# fis1 Mitochondrial fission 1 protein in Schizosaccharomyces pombe

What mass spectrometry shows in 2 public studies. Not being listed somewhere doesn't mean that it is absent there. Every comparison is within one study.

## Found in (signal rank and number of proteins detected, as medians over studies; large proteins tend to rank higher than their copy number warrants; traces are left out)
  cultured cells  rank 2000 of 3600 (1 study)

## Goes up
  phosphate-free medium for 8 h vs before starvation [Schizosaccharomyces pombe whole-cell lysates]: 1.7-fold
  phosphate-free medium for 12 h vs before starvation [Schizosaccharomyces pombe whole-cell lysates]: 1.9-fold
  phosphate-free medium for 24 h vs before starvation [Schizosaccharomyces pombe whole-cell lysates]: 3.1-fold